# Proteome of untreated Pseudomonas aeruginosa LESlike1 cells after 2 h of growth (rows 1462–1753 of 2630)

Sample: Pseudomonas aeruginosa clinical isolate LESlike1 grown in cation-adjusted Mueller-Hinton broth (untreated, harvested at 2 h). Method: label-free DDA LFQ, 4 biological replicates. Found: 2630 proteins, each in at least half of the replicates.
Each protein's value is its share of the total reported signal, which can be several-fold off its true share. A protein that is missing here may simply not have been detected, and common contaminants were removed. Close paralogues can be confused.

rank	symbol	description	abundance (ppm)
1462	PA2352	Probable glycerophosphoryl diester phosphodiesterase	26
1463	flgE	Flagellar hook protein FlgE	26
1464	PA0653	OsmC family protein	26
1465	PA4992	NADP-dependent oxidoreductase domain-containing protein	26
1466	PA4133	cytochrome-c oxidase	26
1467	PA5433	N-acetyltransferase domain-containing protein	26
1468	PA0968	Thioesterase domain-containing protein	26
1469	PA2266	Probable cytochrome c	26
1470	PA2523	Probable two-component response regulator	26
1471	PA0418	Uncharacterized protein	26
1472	sigX	ECF sigma factor SigX	26
1473	UPI000188FF42		26
1474	PA0015	TPR repeat-containing protein PA0015	26
1475	PA1880	Probable oxidoreductase	26
1476	hutI	Imidazolonepropionase	26
1477	smc	Chromosome partition protein Smc	25
1478	clpS	ATP-dependent Clp protease adapter protein ClpS	25
1479	PA3056	HTH cro/C1-type domain-containing protein	25
1480	PA0664	Polymer-forming cytoskeletal protein	25
1481	PA4574	UPF0114 protein PA4574	25
1482	hprA	Glycerate dehydrogenase	25
1483	alr	Alanine racemase, biosynthetic	25
1484	gntR	HTH-type transcriptional regulator GntR	25
1485	thrB	Homoserine kinase	25
1486	PA5340	Lipoprotein	25
1487	fusB	Elongation factor G 2	25
1488	PA3908	Immunity protein 52 domain-containing protein	25
1489	hisE	Phosphoribosyl-ATP pyrophosphatase	25
1490	lrp	Leucine-responsive regulatory protein	25
1491	tesB	Acyl-CoA thioesterase 2	25
1492	fliA	RNA polymerase sigma factor FliA	25
1493	mnmC	tRNA 5-methylaminomethyl-2-thiouridine biosynthesis bifunctional protein MnmC	25
1494	PA2988	Lipoprotein-releasing ABC transporter permease subunit	25
1495	gcd	Glucose dehydrogenase	25
1496	nudJ	Phosphatase NudJ	25
1497	trpA	Tryptophan synthase alpha chain	25
1498	PA2044	Cysteine protease	25
1499	flgL	Flagellar hook-associated protein type 3 FlgL	25
1500	PA1200	O-methyltransferase	25
1501	PA4317	Transmembrane protein	25
1502	PA3795	Probable oxidoreductase	25
1503	PA1014	Probable glycosyl transferase	25
1504	ldh	Leucine dehydrogenase	25
1505	PA5133	M23ase beta-sheet core domain-containing protein	25
1506	PA5226	TIGR02449 family protein	25
1507	xdhB	Xanthine dehydrogenase	25
1508	PA2990	Probable phosphodiesterase	25
1509	tusC	Protein TusC homolog	25
1510	PA1052	Glycerate kinase	25
1511	pdxB	Erythronate-4-phosphate dehydrogenase	25
1512	PA4923	Cytokinin riboside 5'-monophosphate phosphoribohydrolase	25
1513	lolB	Outer-membrane lipoprotein LolB	25
1514	rocA1	Two-component response regulator RocA1	24
1515	UPI000188FA71		24
1516	cysZ	Sulfate transporter CysZ	24
1517	PA3267	Phospholipid/glycerol acyltransferase domain-containing protein	24
1518	priA	Replication restart protein PriA	24
1519	PA3678	Probable transcriptional regulator	24
1520	fleR	Response regulator protein FleR	24
1521	PA5494	DUF2782 domain-containing protein	24
1522	PA0356	HDOD domain-containing protein	24
1523	parR	Two-component response regulator, ParR	24
1524	moeA2	Molybdopterin molybdenumtransferase	24
1525	ratA	Ribosome association toxin RatA	24
1526	gcvH1	Glycine cleavage system H protein 1	24
1527	PA3131	2-dehydro-3-deoxy-phosphogluconate aldolase	24
1528	PA0502	Probable biotin biosynthesis protein bioH	24
1529	PA5502	Lipoprotein	24
1530	waaC	Lipopolysaccharide heptosyltransferase 1	24
1531	sstT	Serine/threonine transporter SstT	24
1532	selA	L-seryl-tRNA(Sec) selenium transferase	24
1533	ddlA	D-alanine--D-alanine ligase A	24
1534	trmD	tRNA (guanine-N(1)-)-methyltransferase	24
1535	PA4374	Probable Resistance-Nodulation-Cell Division (RND) efflux membrane fusion protein	24
1536	spdH	Spermidine dehydrogenase, SpdH	24
1537	PA0392	Uncharacterized protein PA0392	24
1538	PA4966	Phytase-like domain-containing protein	24
1539	nnrD	Bifunctional NAD(P)H-hydrate repair enzyme	24
1540	pirA	Ferric enterobactin receptor PirA	24
1541	rppH	RNA pyrophosphohydrolase	24
1542	aroE	Shikimate dehydrogenase (NADP(+))	23
1543	PA3628	S-formylglutathione hydrolase	23
1544	PA5221	Probable FAD-dependent monooxygenase	23
1545	PA5229	EVE domain-containing protein	23
1546	PA3797	Omega-amidase YafV	23
1547	rsmB	Ribosomal RNA small subunit methyltransferase B	23
1548	phoP	Two-component response regulator PhoP	23
1549	PA1516	2-oxo-4-hydroxy-4-carboxy-5-ureidoimidazoline decarboxylase	23
1550	rubA1	Rubredoxin-1	23
1551	ccmF	Cytochrome c-type biogenesis protein CcmF	23
1552	pssA	CDP-diacylglycerol--serine O-phosphatidyltransferase	23
1553	recQ	DNA helicase RecQ	23
1554	PA2345	FAD/NAD(P)-binding domain-containing protein	23
1555	hflX	GTPase HflX	23
1556	PA1807	ABC-type dipeptide transporter	23
1557	braF	High-affinity branched-chain amino acid transport ATP-binding protein BraF	23
1558	rluE	Ribosomal large subunit pseudouridine synthase E	23
1559	PA2119	Alcohol dehydrogenase (Zn-dependent)	23
1560	tssB1	Type VI secretion system sheath protein TssB1	23
1561	PA5234	Probable oxidoreductase	23
1562	PA0011	Probable 2-OH-lauroyltransferase	23
1563	cpdA	Cyclic AMP (cAMP) Phosphodiesterase, CpdA	23
1564	PA3785	Copper chaperone PCu(A)C	23
1565	PA3352	Flagellar protein FlgN	22
1566	PA5279	DUF484 family protein	22
1567	nadK	NAD kinase	22
1568	PA1307	Glutamine amidotransferase type-2 domain-containing protein	22
1569	PA1509	Tle cognate immunity protein 4 C-terminal domain-containing protein	22
1570	PA3838	Probable ATP-binding component of ABC transporter	22
1571	hutH	Histidine ammonia-lyase	22
1572	PA1810	Probable binding protein component of ABC transporter	22
1573	tesA	Esterase TesA	22
1574	trkA	Trk system potassium uptake protein TrkA	22
1575	braG	High-affinity branched-chain amino acid transport ATP-binding protein BraG	22
1576	lipB	Octanoyltransferase	22
1577	PA1160	Uncharacterized protein	22
1578	sspB	Stringent starvation protein B	22
1579	PA1840	DUF1883 domain-containing protein	22
1580	PA2982	Biopolymer transporter ExbD	22
1581	tpm	Thiopurine S-methyltransferase	22
1582	PA2793	Lipoprotein	22
1583	pth	Peptidyl-tRNA hydrolase	22
1584	mrcB	Penicillin-binding protein 1B	22
1585	PA1112	Glucose/Sorbosone dehydrogenase domain-containing protein	22
1586	PA0389	Methionine biosynthesis protein MetW	22
1587	PA1652	Transmembrane protein	22
1588	PA0947	Uncharacterized protein	21
1589	PA2732	Helicase ATP-binding domain-containing protein	21
1590	PA2797	STAS domain-containing protein	21
1591	holB	DNA polymerase III subunit delta'	21
1592	ccmE	Cytochrome c-type biogenesis protein CcmE	21
1593	PA3038	Probable porin	21
1594	PA3189	Probable permease of ABC sugar transporter	21
1595	pstB	Phosphate import ATP-binding protein PstB	21
1596	nadB	L-aspartate oxidase	21
1597	argE	Acetylornithine deacetylase	21
1598	PA3084	DUF2797 domain-containing protein	21
1599	fliS	Flagellar secretion chaperone FliSB	21
1600	cds1	L-cysteine desulfhydrase Cds1	21
1601	cmoA	Carboxy-S-adenosyl-L-methionine synthase	21
1602	PA0309	DUF2059 domain-containing protein	21
1603	PA3726	YaeQ family protein	21
1604	trpD	Anthranilate phosphoribosyltransferase	21
1605	PA1814	Methyltransferase type 11 domain-containing protein	21
1606	mutM	Formamidopyrimidine-DNA glycosylase	21
1607	PA1570	Probable transcriptional regulator	20
1608	PA1662	Probable ClpA/B-type protease	20
1609	PA3271	histidine kinase	20
1610	PA5138	Solute-binding protein family 3/N-terminal domain-containing protein	20
1611	PA3413	YebG family protein	20
1612	PA3170	Amidohydrolase-related domain-containing protein	20
1613	pcaR	Transcriptional regulator PcaR	20
1614	PA5202	Thioesterase domain-containing protein	20
1615	PA3042	Uncharacterized protein	20
1616	PA4451	BolA family transcriptional regulator	20
1617	PA5529	Probable sodium/proton antiporter	20
1618	PA5527	Knr4/Smi1-like domain-containing protein	20
1619	ruvA	Holliday junction branch migration complex subunit RuvA	20
1620	UPI0002E148E0		20
1621	sbcC	Nuclease SbcCD subunit C	20
1622	PA1521	Guanine deaminase	20
1623	rnpA	Ribonuclease P protein component	20
1624	PA1841	YbaK/aminoacyl-tRNA synthetase-associated domain-containing protein	20
1625	PA3950	DEAD-box ATP-dependent RNA helicase RhpA	20
1626	PA0117	Probable short chain dehydrogenase	20
1627	PA0935	Nucleoside triphosphate pyrophosphohydrolase	20
1628	senC	SenC	20
1629	pchG	Pyochelin biosynthetic protein PchG	20
1630	dnaG	DNA primase	20
1631	PA5152	Probable ATP-binding component of ABC transporter	20
1632	parS	histidine kinase	20
1633	wbpG	LPS biosynthesis protein WbpG	19
1634	PA0955	Lipoprotein	19
1635	PA1193	DNA-3-methyladenine glycosylase I	19
1636	PA4452	STAS domain-containing protein	19
1637	PA1043	Collagen-like protein	19
1638	PA1941	Cytochrome c domain-containing protein	19
1639	PA4496	Probable binding protein component of ABC transporter	19
1640	rnd	Ribonuclease D	19
1641	PA2581	Lipoprotein	19
1642	gbt	Glycine betaine transmethylase	19
1643	cobN	Aerobic cobaltochelatase subunit CobN	19
1644	hutG	N-formylglutamate deformylase	19
1645	aotQ	Histidine/lysine/arginine/ornithine transport system permease protein HisQ	19
1646	lpxO2	Lipopolysaccharide biosynthetic protein LpxO2	19
1647	PA5210	Probable secretion pathway ATPase	19
1648	PA1615	Probable lipase	19
1649	PA4348	Metallo-beta-lactamase domain-containing protein	19
1650	amiB	N-acetylmuramoyl-L-alanine amidase AmiC	19
1651	fruR	Fructose transport system repressor FruR	19
1652	PA0370	Ribosomal RNA small subunit methyltransferase D	19
1653	PA3041	Transmembrane protein	19
1654	PA4286	BPL/LPL catalytic domain-containing protein	19
1655	PA5330	DUF4124 domain-containing protein	19
1656	PA2504	Immunity protein Imm33 domain-containing protein	19
1657	PA3891	Quaternary amine transport ATP-binding protein	18
1658	PA1417	Probable decarboxylase	18
1659	PA5075	Putative glutamine transport system permease protein GlnP	18
1660	PA1442	Flagellar protein FliL	18
1661	hldD	ADP-L-glycero-D-manno-heptose-6-epimerase	18
1662	ftsX	Cell division protein FtsX	18
1663	PA3793	DUF5629 domain-containing protein	18
1664	PA4830	Thioesterase domain-containing protein	18
1665	PA0848	Thioredoxin peroxidase	18
1666	PA0507	3-methylmercaptopropionyl-CoA dehydrogenase	18
1667	PA4069	dTDP-4-dehydrorhamnose reductase	18
1668	PA5198	Murein tetrapeptide carboxypeptidase	18
1669	PA5546	Polyketide synthase-like methyltransferase domain-containing protein	18
1670	PA4644	Cupin fold metalloprotein WbuC cupin domain-containing protein	18
1671	mcpB	Methyl-accepting chemotaxis protein McpB	18
1672	PA5371	HotDog ACOT-type domain-containing protein	18
1673	PA3794	Uncharacterized protein	18
1674	PA4604	CobW C-terminal domain-containing protein	18
1675	PA2410	Metal ABC transporter substrate-binding protein	17
1676	rlpA	Endolytic peptidoglycan transglycosylase RlpA	17
1677	pscU	Translocation protein in type III secretion	17
1678	aceK	Isocitrate dehydrogenase kinase/phosphatase	17
1679	pilP	Type IV pilus inner membrane component PilP	17
1680	UPI00000BF321		17
1681	PA4928	UPF0313 protein PA4928	17
1682	waaP	Lipopolysaccharide core heptose(I) kinase WaaP	17
1683	PA4010	Putative 3-methyladenine DNA glycosylase	17
1684	PA1640	PNPLA domain-containing protein	17
1685	PA1402	O-methyltransferase	17
1686	ampDh2	N-acetylmuramoyl-L-alanine amidase	17
1687	desT	DesT	17
1688	nirM	Cytochrome c-551	17
1689	holA	DNA polymerase III subunit delta	17
1690	cafA	Ribonuclease G	17
1691	dgt2	Deoxyguanosinetriphosphate triphosphohydrolase-like protein	17
1692	PA5139	Solute-binding protein family 3/N-terminal domain-containing protein	17
1693	PA3669	DUF4340 domain-containing protein	17
1694	sdhE	FAD assembly factor SdhE	17
1695	PA0359	Multidrug transporter	17
1696	PA4179	Probable porin	17
1697	PA3833	DNA polymerase III subunit chi	17
1698	PA2542	Translocation and assembly module TamB C-terminal domain-containing protein	17
1699	tonB	Protein TonB	17
1700	flgK	Flagellar hook-associated protein 1	16
1701	PA5176	Nudix hydrolase domain-containing protein	16
1702	PA2110	Carboxyltransferase domain-containing protein	16
1703	cti	Cis/trans isomerase	16
1704	yacG	DNA gyrase inhibitor YacG	16
1705	PA1788	DUF1289 domain-containing protein	16
1706	PA4577	Uncharacterized protein	16
1707	PA5440	Probable peptidase	16
1708	pbpG	D-alanyl-D-alanine endopeptidase	16
1709	PA0345	DUF2868 domain-containing protein	16
1710	PA3461	Osmoprotectant NAGGN system M42 family peptidase	16
1711	PA1829	Aminoglycoside phosphotransferase domain-containing protein	16
1712	narX	Sensor protein	16
1713	PA1365	Probable siderophore receptor	16
1714	PA2049	Alkaline phosphatase family protein	16
1715	PA4787	Probable transcriptional regulator	16
1716	PA2573	Probable chemotaxis transducer	16
1717	leuD	3-isopropylmalate dehydratase small subunit	16
1718	fliF	Flagellar M-ring protein	16
1719	PA1889	Uncharacterized protein	16
1720	PA4618	XdhC family protein	16
1721	sbp	Sulfate-binding protein	16
1722	PA0496	Carboxyltransferase domain-containing protein	16
1723	PA2301	YbaK/aminoacyl-tRNA synthetase-associated domain-containing protein	16
1724	ntrC	DNA-binding transcriptional regulator NtrC	16
1725	PA4361	Probable oxidoreductase	16
1726	mcpN	Methyl-accepting chemotaxis protein McpN	16
1727	katB	Catalase	16
1728	migA	Alpha-1,6-rhamnosyltransferase MigA	16
1729	ftsI	Peptidoglycan D,D-transpeptidase FtsI	16
1730	PA5028	AAA domain-containing protein	15
1731	PA4564	CreA protein	15
1732	PA0473	Probable glutathione S-transferase	15
1733	pchC	Pyochelin biosynthetic protein PchC	15
1734	PA4369	LemA family protein	15
1735	PA0367	Probable transcriptional regulator	15
1736	cobB	Hydrogenobyrinate a,c-diamide synthase	15
1737	PA2402	Probable non-ribosomal peptide synthetase	15
1738	dauB	NAD(P)H-dependent anabolic L-arginine dehydrogenase DauB	15
1739	PA2126	ParB-like N-terminal domain-containing protein	15
1740	nth	Endonuclease III	15
1741	PA1068	Probable heat shock protein (Hsp90 family)	15
1742	PA3623	Lipoprotein NlpD/LppB homolog	15
1743	hitA	Ferric iron-binding periplasmic protein HitA	15
1744	lysP	Lysine-specific permease	15
1745	nuoL	NADH-quinone oxidoreductase subunit L	15
1746	pdxA	4-hydroxythreonine-4-phosphate dehydrogenase	15
1747	PA4349	Acyl-CoA dehydrogenase	15
1748	dgt	Probable deoxyguanosinetriphosphate triphosphohydrolase	15
1749	trxB2	Thioredoxin reductase	15
1750	UPI00002244DE		15
1751	nuoH	NADH-quinone oxidoreductase subunit H	15
1752	PA4059	Methyltransferase	15
1753	PA3699	Probable transcriptional regulator	15